## Bordetella pertussis Exported protein (BP0183)

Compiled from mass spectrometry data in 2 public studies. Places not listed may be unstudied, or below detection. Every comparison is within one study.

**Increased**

- Bordetella pertussis Tohama I cultured in Steiner-Scholte medium; hfq deletion vs wild type, both in iron-depleted medium: 2.1x (n=4)
- Bordetella pertussis Tohama I cultured in Steiner-Scholte medium; iron-depleted vs iron-replete medium, wild type: quantified only in WT iron-depleted (n=4)
- Bordetella pertussis Tohama I cultured in Steiner-Scholte medium; iron-depleted vs iron-replete medium, hfq mutant: quantified only in hfq mutant iron-depleted (n=4)
- Bordetella pertussis Tohama I cells grown in Stainer-Scholte medium; 50 mM MgSO4 modulating conditions vs non-modulating conditions, in wild type: 1.6x (n=5)